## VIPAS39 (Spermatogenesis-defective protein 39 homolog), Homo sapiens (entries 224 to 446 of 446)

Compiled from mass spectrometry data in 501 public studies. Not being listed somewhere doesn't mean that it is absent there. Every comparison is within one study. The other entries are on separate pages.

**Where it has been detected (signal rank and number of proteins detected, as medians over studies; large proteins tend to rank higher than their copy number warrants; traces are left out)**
brain endothelial cells [rank 4000 of 8500 (1 study)]
bronchial epithelial cells (Homo sapiens with Severe acute respiratory syndrome coronavirus 2) [rank 3200 of 5400 (1 study)]
iPSC-derived astrocytes [rank 3600 of 6900 (3 studies, 3300 to 4300)]
SNU-C5 cells [rank 3800 of 8000 (1 study)]
HFFF-TERT fibroblasts (Homo sapiens with Vaccinia virus) [rank 3600 of 6900 (2 studies)]
MOLT-4 cells [rank 3400 of 6100 (1 study)]
A673 cells [rank 3300 of 5900 (2 studies)]
bone marrow mesenchymal stromal cells [rank 3300 of 5800 (1 study)]
astrocytes (Homo sapiens with Human immunodeficiency virus 1 with Severe acute respiratory syndrome coronavirus 2) [rank 3300 of 5600 (1 study)]
EA.hy926 cells [rank 3900 of 7900 (2 studies, 3800 to 4000)]
KM12SM cells [rank 3600 of 6700 (1 study)]
liver [rank 3400 of 6000 (7 studies, 2900 to 4700)]
aortic endothelial cells [rank 4100 of 8600 (1 study)]
prostate cancer cells [rank 4300 of 9600 (1 study)]
LNCaP AI cells [rank 3600 of 6700 (1 study)]
OECM-1 cells [rank 3600 of 6700 (1 study)]
K029A cells [rank 3600 of 6600 (1 study)]
myocardium [rank 3400 of 6000 (1 study)]
HL-60 cells [rank 3300 of 5500 (2 studies, 3000 to 3500)]
iPSC-derived microglia [rank 3600 of 6700 (2 studies, 3100 to 4200)]
SNU-C5 cells (Homo sapiens with Escherichia coli) [rank 4200 of 9100 (1 study)]
intestinal epithelial cell monolayers [rank 3300 of 5500 (1 study)]
PLB-985 cells [rank 3400 of 5900 (1 study)]
germinal vesicle oocytes [rank 3500 of 6000 (1 study)]
OV81.2 cells [rank 3800 of 7200 (1 study)]
MDA-MB-231 cells [rank 3600 of 6400 (13 studies, middle half 2800 to 4200)]
dermal fibroblasts [rank 3400 of 5800 (6 studies, 2500 to 4300)]
A549-ACE2 cells (Homo sapiens with Severe acute respiratory syndrome coronavirus 2) [rank 3500 of 6000 (2 studies, 3100 to 3900)]
pericytes (Homo sapiens with Severe acute respiratory syndrome coronavirus 2) [rank 3600 of 6500 (1 study)]
pericytes (Homo sapiens with Human immunodeficiency virus 1 with Severe acute respiratory syndrome coronavirus 2) [rank 3600 of 6500 (1 study)]
U1 cells (Homo sapiens with Human immunodeficiency virus 1) [rank 3600 of 6400 (1 study)]
neurons [rank 3400 of 5800 (1 study)]
double-positive cells [rank 3400 of 5800 (1 study)]
liver sinusoidal endothelial cells [rank 3700 of 6800 (1 study)]
SK-MEL-2 cells [rank 4000 of 8000 (1 study)]
trophectoderm-like cells [rank 4200 of 8600 (1 study)]
A549 cells (Homo sapiens with Human adenovirus C serotype 5) [rank 3400 of 5600 (1 study)]
LP-1 cells [rank 4100 of 8100 (1 study)]
TT cells [rank 4100 of 8100 (1 study)]
T cells [rank 3100 of 4800 (2 studies, 2800 to 3500)]
neural progenitor cells [rank 3900 of 7300 (3 studies, 3600 to 4700)]
fibroblasts (Homo sapiens with Murine respirovirus) [rank 3900 of 7300 (1 study)]
GSC456 glioblastoma stem cells [rank 3800 of 7000 (1 study)]
HEK293T cells [rank 3900 of 7400 (15 studies, middle half 3300 to 4300)]
pancreatic islets [rank 3800 of 6900 (1 study)]
iPSC-derived midbrain dopaminergic neurons [rank 3800 of 6800 (2 studies, 3500 to 4000)]
RKO cells [rank 3900 of 7300 (3 studies, 3800 to 4000)]
liver spheroids [rank 3500 of 5900 (1 study)]
cancer cell lines [rank 3800 of 6900 (2 studies, 3100 to 4500)]
pancreas [rank 3600 of 6200 (1 study)]
cultured breast cell line [rank 3800 of 6900 (1 study)]
granulosa cells [rank 3500 of 5700 (1 study)]
iPSC-derived cardioids [rank 3100 of 4600 (1 study)]
synovial fibroblasts [rank 3600 of 6000 (1 study)]
enteroids [rank 3700 of 6300 (1 study)]
transplanted colon organoids [rank 3800 of 6700 (1 study)]
A375 cells [rank 4100 of 8000 (5 studies, 2900 to 4700)]
NT2-D1 cells [rank 3300 of 5000 (1 study)]
fibroblasts [rank 4000 of 7300 (3 studies, 3400 to 4900)]
cultured adipocytes [rank 3600 of 6000 (1 study)]
skin [rank 3400 of 5400 (1 study)]
OCI-Ly1 cells [rank 4200 of 7900 (1 study)]
HFFF2 cells (Homo sapiens with Human betaherpesvirus 5) [rank 3900 of 6800 (1 study)]
VCaP cells [rank 4000 of 7100 (1 study)]
Calu-3 cells [rank 4100 of 7400 (2 studies, 3700 to 4500)]
HT-29 cells [rank 4500 of 9100 (3 studies, 3500 to 4700)]
HEK293 cells [rank 4300 of 8100 (15 studies, middle half 4000 to 4700)]
Huh7 cells (Homo sapiens with SARS coronavirus) [rank 3800 of 6500 (1 study)]
22Rv1 cells [rank 3900 of 6700 (3 studies, 3600 to 4100)]
Caco-2 cells (Homo sapiens with Severe acute respiratory syndrome coronavirus 2) [rank 3400 of 5200 (3 studies, 3400 to 3900)]
EBC-1 cells [rank 4000 of 7100 (1 study)]
Huh7 cells (Homo sapiens with MERS coronavirus) [rank 3900 of 6900 (1 study)]
PSN1 cells [rank 4500 of 8900 (1 study)]
K562 cells [rank 4100 of 7500 (10 studies, middle half 3800 to 4500)]
glioma stem cells [rank 4400 of 8500 (2 studies, 3500 to 5300)]
HAP1 cells [rank 4100 of 7200 (8 studies, middle half 3400 to 4700)]
lentoid bodies [rank 4500 of 8700 (1 study)]
valve interstitial cells [rank 4200 of 7600 (1 study)]
metastatic pancreatic ductal adenocarcinoma tumor [rank 4000 of 7000 (1 study)]
proximal tubular epithelial cells [rank 3800 of 6400 (1 study)]
substantia nigra [rank 3500 of 5200 (1 study)]
H1299 cells [rank 4200 of 7500 (2 studies, 3700 to 4600)]
colon goblet cells [rank 4000 of 6800 (1 study)]
hippocampal graft (Homo sapiens with Mus musculus) [rank 4200 of 7600 (1 study)]
melanoma cells [rank 4200 of 7400 (1 study)]
SW480 cells [rank 4300 of 7900 (5 studies, 4100 to 5100)]
Capan-2 cells [rank 3400 of 4900 (1 study)]
jejunal enterocytes [rank 3800 of 6200 (1 study)]
brain organoids (Homo sapiens with Oropouche virus) [rank 3500 of 5200 (1 study)]
WM239A cells [rank 4100 of 7200 (1 study)]
A431 cells [rank 4300 of 7900 (1 study)]
ARPE-19 cells [rank 4500 of 8300 (1 study)]
HCT116 cells [rank 4000 of 6700 (14 studies, middle half 3600 to 4800)]
PC-3 cells [rank 4300 of 7500 (5 studies, 3500 to 4500)]
HFFF2 cells [rank 4000 of 6700 (1 study)]
peripheral blood leukemia cells [rank 3700 of 5600 (1 study)]
A2780 cells [rank 4200 of 7300 (1 study)]
SEM cells [rank 4500 of 8100 (1 study)]
pluripotent stem cells [rank 3700 of 5600 (1 study)]
breast [rank 4000 of 6600 (2 studies)]
embryonic stem cells [rank 4500 of 8100 (4 studies, 4200 to 5000)]
HPAC cells [rank 3900 of 6100 (1 study)]
MIA PaCa-2 cells [rank 4200 of 6900 (4 studies, 3900 to 4900)]
LNCaP cells [rank 4100 of 6600 (3 studies, 3800 to 4200)]
iPSC-derived cardiomyocytes [rank 4100 of 6500 (3 studies, 3600 to 5000)]
D283 Med cells [rank 4900 of 9600 (1 study)]
NCI-H1975 cells [rank 4500 of 7900 (1 study)]
DLD-1 cells [rank 4900 of 9300 (2 studies)]
H441 cells [rank 4500 of 7700 (2 studies, 4200 to 4700)]
HepG2 cells [rank 4500 of 7800 (11 studies, middle half 4300 to 5000)]
KYSE-270 cells [rank 4700 of 8300 (1 study)]
low-grade serous ovarian carcinoma cell lines [rank 3800 of 5500 (1 study)]
A-498 cells [rank 4400 of 7400 (1 study)]
AC16 cells [rank 4100 of 6500 (2 studies, 4000 to 4300)]
Flp-In T-REx 293 cells [rank 4700 of 8300 (1 study)]
testis [rank 3900 of 5700 (1 study)]
SUM159PT cells [rank 4200 of 6400 (3 studies, 1600 to 4400)]
BT-20 cells [rank 4000 of 6000 (2 studies, 2600 to 5500)]
articular chondrocytes [rank 4400 of 7200 (1 study)]
skin organoid epidermis [rank 4400 of 7100 (1 study)]
KM12L4a cells [rank 3900 of 5600 (1 study)]
exocrine pancreas [rank 4300 of 6700 (1 study)]
induced hepatocytes [rank 4000 of 5900 (1 study)]
SK-MEL-147 cells [rank 4700 of 8000 (1 study)]
colon organoids [rank 4600 of 7500 (1 study)]
SW620 cells [rank 4400 of 6800 (3 studies, 3700 to 4600)]
GP2d cells [rank 4200 of 6200 (1 study)]
BLM cells [rank 4700 of 7700 (1 study)]
H460 cells [rank 4300 of 6500 (1 study)]
MAST109 cells [rank 5000 of 8700 (1 study)]
Hep3B2.1-7 cells [rank 4400 of 6600 (1 study)]
293T cells [rank 4800 of 7600 (1 study)]
colon cancer cells [rank 4300 of 6100 (1 study)]
293T cells (Homo sapiens with Severe acute respiratory syndrome coronavirus 2) [rank 4800 of 7600 (1 study)]
Ewing sarcoma cells [rank 4700 of 7300 (1 study)]
liver metastasis [rank 4600 of 7000 (1 study)]
Mast97 cells [rank 5100 of 8700 (1 study)]
LPS141 cells [rank 4500 of 6600 (1 study)]
cultured cancer cells [rank 5000 of 8300 (1 study)]
HMC3 cells [rank 5000 of 8200 (1 study)]
SK-N-BE(2) cells [rank 4800 of 7600 (1 study)]
Huh7 cells [rank 4800 of 7600 (7 studies, 3600 to 5500)]
SNU-423 cells [rank 4500 of 6600 (1 study)]
fibroblasts (Homo sapiens with Human betaherpesvirus 5) [rank 4600 of 6900 (1 study)]
Huh7 cells (Homo sapiens with Severe acute respiratory syndrome coronavirus 2) [rank 4900 of 7600 (1 study)]
sperm [rank 4600 of 6800 (2 studies, 3500 to 5800)]
SW1990 cells [rank 4700 of 7000 (1 study)]
prostate cancer organoids [rank 4700 of 7100 (1 study)]
mammary xenograft tumor (Homo sapiens with Mus musculus) [rank 5100 of 8100 (1 study)]
SU.86.86 cells [rank 5100 of 7900 (1 study)]
IMR-90 cells [rank 5000 of 7500 (1 study)]
PANC-1 cells [rank 5300 of 7800 (3 studies, 3500 to 5300)]
ovarian tumor [rank 5100 of 7300 (3 studies, 4100 to 5400)]
T-REx-293 cells [rank 5800 of 8900 (1 study)]
KCNR cells [rank 5800 of 8700 (1 study)]
iPSC-derived dopaminergic neurons [rank 6000 of 8800 (1 study)]

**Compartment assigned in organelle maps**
cytosol [HEK293 cells, SGBS adipocytes, SGBS preadipocytes, iNeurons]

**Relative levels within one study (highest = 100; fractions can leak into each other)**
thyroid cancer cells 100, pleura cancer cell lines 77, haematopoietic and lymphoid cancer cell lines 74, stomach cancer cell lines 69, down to urinary tract cancer cells 46
MCF7 cells 100, LCC2 cells 68, HCC70 cells 63, SK-BR-3 cells 61, down to BT-549 cells 51
foreskin fibroblasts 100, embryoid bodies 47, induced pluripotent stem cells 45
ME-1 cells 100, MM1 cells 99, EOL-1 cells 83, SD-1 cells 82, down to PLB-985 cells 40
COR-L24 cells 100, TT cells 46, KYSE-270 cells 29, SU.86.86 cells 21
SK-N-AS cells 100, Jurkat cells 84, CAL-33 cells 51, HEK293T cells 40
MCF7 cells 100, NCI-H2030 cells 81, SK-MEL-2 cells 59, Jurkat cells 58, down to K562 cells 20
AsPC-1 cells 100, PANC-1 cells 65, HPAC cells 55, Panc 10.05 cells 40, down to MIA PaCa-2 cells 26

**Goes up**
thalidomide-degrader-resistant vs parental — human A1847 ovarian cancer cells — 3.9-fold (n=4)
auranofin vs untreated control — human A375 melanoma cells — 2.1-fold (n=3)
EBV infection (28 days) vs uninfected — primary B cells isolated from human peripheral blood and cultured — 1.4-fold (n=3)
FBL knockdown vs scrambled control, 96 h — cultured human cells — 1.3-fold (n=3)
E326K GCase overexpression vs empty vector — human Flp-In T-REx HEK293 cells inducibly expressing V5-FLAG-tagged GCase or empty vector — 1.3-fold (n=2)
ionizing radiation-induced senescence vs proliferating cells — human hTERT RPE-1 retinal pigment epithelial cells — 1.7-fold (n=4)
Ngn2-induced neurons (18 days) vs hiPSCs — human hiPSC-derived Ngn2-induced neurons vs human hiPSCs — 2.8-fold (n=2)
day 2 vs day 0 of neuronal differentiation — H9 human embryonic stem cells differentiating into induced neurons by NGN2 induction — 1.4-fold (n=2)
day 4 vs day 0 of neuronal differentiation — H9 human embryonic stem cells differentiating into induced neurons by NGN2 induction — 1.8-fold (n=2)
day 6 vs day 0 of neuronal differentiation — H9 human embryonic stem cells differentiating into induced neurons by NGN2 induction — 1.7-fold (n=2)
day 8 vs day 0 of neuronal differentiation — H9 human embryonic stem cells differentiating into induced neurons by NGN2 induction — 1.8-fold (n=2); this study has 2 more such comparisons
day 7 of neuronal induction vs undifferentiated iPSCs — human iPSC-derived cells carrying doxycycline-inducible NGN2, cultured feeder-free — 2-fold (n=3)
day 14 of neuronal induction vs undifferentiated iPSCs — human iPSC-derived cells carrying doxycycline-inducible NGN2, cultured feeder-free — 2.5-fold (n=3)
day 10 of neuronal differentiation vs undifferentiated iPSCs — human KOLF2.1J iPSCs differentiated into neurons in culture — 1.7-fold (n=5)
day 14 of neuronal differentiation vs undifferentiated iPSCs — human KOLF2.1J iPSCs differentiated into neurons in culture — 1.8-fold (n=5)
day 21 of neuronal differentiation vs undifferentiated iPSCs — human KOLF2.1J iPSCs differentiated into neurons in culture — 1.9-fold (n=5)
day 28 of neuronal differentiation vs undifferentiated iPSCs — human KOLF2.1J iPSCs differentiated into neurons in culture — 2.1-fold (n=5)
chronic BRAF-inhibitor resistant vs parental, both DMSO-treated — human K029A melanoma cells — 1.3-fold (n=3)
day 15 of differentiation vs day 0, wild type — human LUHMES cells differentiated towards neurons in culture — 2.6-fold (n=3)
ZNF217 knockout vs wild type — human RC-K8 lymphoma cell clones — 1.3-fold (n=4)
differentiated vs undifferentiated, wild type — human SH-SY5Y neuroblastoma cells — 1.9-fold (n=3)
differentiation for 10 days vs undifferentiated, wild type — human SH-SY5Y neuroblastoma cells — 1.8-fold (n=3)
periprosthetic joint infection vs non-infectious arthroplasty failure — sonicate fluid from arthroplasty components removed at revision surgery from people — 1.9-fold (n=24)
2% DMSO vs N2B27 medium without DMSO — human naive pluripotent stem cells differentiated in 2D culture toward trophectoderm — 1.6-fold

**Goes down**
cerebral amyloid angiopathy vs non-demented controls (Braak 0-3) — frontal cortex tissue homogenates from human donors — 2.7-fold (n=5)
MG132 vs DMSO in complete medium — human HEK293T cells — 1.8-fold (n=4)
MG132 vs DMSO in cysteine-free medium — human HEK293T cells — 1.8-fold (n=4)
day 7 of differentiation vs day 0 iPSCs — human Ff-I01 iPSCs differentiated into hepatocyte-like cells in 2D culture — 1.6-fold (n=3)
day 13 of differentiation vs day 0 iPSCs — human Ff-I01 iPSCs differentiated into hepatocyte-like cells in 2D culture — 1.4-fold (n=3)
day 17 of differentiation vs day 0 iPSCs — human Ff-I01 iPSCs differentiated into hepatocyte-like cells in 2D culture — 2.4-fold (n=2)
co-culture with neural progenitor cells vs spheroids alone — human MCF-7 breast cancer cells FACS-sorted from 3D spheroids — 1.3-fold (n=4)

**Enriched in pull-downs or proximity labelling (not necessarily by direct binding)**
PSMC2-BirA* pull-down vs BirA* alone — streptavidin pull-downs from human HEK293T (Flp-In T-REx 293) cells with tetracycline-induced expression of the biotin ligase BirA*, grown with biotin — 3.9-fold (n=4)
wild-type ZFP36L1-APEX2 pull-down vs GFP-APEX2 control — streptavidin pull-downs of APEX2-labelled proteins from human HEK293T cells expressing APEX2 fusion constructs — 3.3-fold (n=3)
probe 5b (2 µM, 1 h) vs DMSO — probe-labelled proteins enriched by NeutrAvidin pull-down from human Jurkat cells — 2.6-fold (n=3)
BirA-KINDLIN3 vs wild type, both with biotin — streptavidin pull-downs from human NB4 promyelocytic leukemia cells differentiated with ATRA for 7 days — quantified only in BirA-KINDLIN3 + biotin (n=3)
APEX2-ULK1 wild type vs APEX2 alone, both tethered to mitochondria — APEX2 proximity-labelling streptavidin pull-downs from human U2OS Flp-In T-REx cells expressing mitochondria-anchored FRB-FIS1 — 4.7-fold (n=3)

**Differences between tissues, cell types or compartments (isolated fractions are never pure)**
nucleus vs cytosol, resting cells — Homo sapiens CD4+ T cells — 2.8-fold lower (n=3)
membrane/organelle fraction vs cytosol, resting cells — Homo sapiens CD4+ T cells — 2-fold lower (n=3)
fibroblasts vs iPSCs — Homo sapiens — 2.3-fold higher (n=3)
immortalized HCMEC/D3 cells vs primary HBMVEC — Homo sapiens — 1.6-fold lower (n=3)
skull vs pelvis — Homo sapiens — 1.6-fold lower (n=15)

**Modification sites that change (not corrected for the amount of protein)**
S108 phosphorylation (Q9H9C1): 10% serum (10 min) vs untreated — human cardiac myocytes (HCM) in culture — 1.5-fold lower (n=4)
S108 phosphorylation (Q9H9C1): hypoxia and glucose deprivation vs normoxia and glucose-replete — human T24 bladder cancer cells — 4.1-fold higher (n=3)
S121 phosphorylation (Q9H9C1): hypoxia and glucose deprivation vs normoxia and glucose-replete — human 5637 bladder cancer cells — 5.8-fold higher (n=3)
S121 phosphorylation (Q9H9C1): CRP-XL (10 µg/ml, 5 min) vs resting — washed blood platelets from healthy adult volunteers — 2.5-fold higher (n=5)
S121 phosphorylation (Q9H9C1): 10% serum (10 min) vs untreated — human BT-474 cells — 1.5-fold lower (n=4)
S121 phosphorylation (Q9H9C1): MRTX1257 (24 h) vs DMSO — human MIA PaCa-2 pancreatic cancer cells — 1.6-fold higher (n=4)
S121 phosphorylation (Q9H9C1): 10% serum (10 min) vs untreated — human ML-1 cells — 1.5-fold higher (n=4)
S121 phosphorylation (Q9H9C1): DYRK1B-SFB overexpression (doxycycline, 36 h) vs DYRK1B control line — human RPE1 epithelial cells — 1.7-fold higher (n=2)
S121 phosphorylation (Q9H9C1): 4 days vs 0 min of differentiation — human pluripotent stem cells differentiating into cerebral organoids — 1.8-fold higher (n=4)
S121 phosphorylation (Q9H9C1): 8 days vs 0 min of differentiation — human pluripotent stem cells differentiating into cerebral organoids — 1.3-fold higher (n=4)
S121 phosphorylation (Q9H9C1): LB-100 (4 µM, 12 h) vs untreated — human SW-480 colorectal adenocarcinoma cells — 1.9-fold higher (n=4)
S121 phosphorylation (Q9H9C1): hypoxia and glucose deprivation vs normoxia and glucose-replete — human T24 bladder cancer cells — 2.8-fold higher (n=3)
S35 phosphorylation (Q9H9C1): CRP-XL (10 µg/ml, 5 min) vs resting — washed blood platelets from healthy adult volunteers — 1.5-fold higher (n=5)
S68 phosphorylation (Q9H9C1): 10% serum (10 min) vs untreated — human cardiac myocytes (HCM) in culture — 9.5-fold higher (n=4)
T21 phosphorylation (Q9H9C1): USP7 inhibitor (2 h) vs untreated — human retinal pigment epithelial cells — 2-fold higher (n=3)
T21 phosphorylation (Q9H9C1): USP7 inhibitor (4 h) vs untreated — human retinal pigment epithelial cells — 3.5-fold higher (n=2)
T21 phosphorylation (Q9H9C1): okadaic acid vs untreated — human retinal pigment epithelial cells — 2.2-fold higher (n=3)